Os01g0123900, Os01g0123900 protein, Oryza sativa

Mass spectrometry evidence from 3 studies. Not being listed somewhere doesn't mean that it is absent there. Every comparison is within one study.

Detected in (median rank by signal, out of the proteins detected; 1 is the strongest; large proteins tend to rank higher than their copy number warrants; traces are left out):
leaf (Oryza sativa with Schizotetranychus oryzae) [#120 of 510 (1 study)]
leaf [#1000 of 6800 (2 studies, 41 to 2000)]

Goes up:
Schizotetranychus oryzae infestation vs control, in leaves of greenhouse-grown Oryza sativa cv. Nipponbare plants: 7.4x (n=3)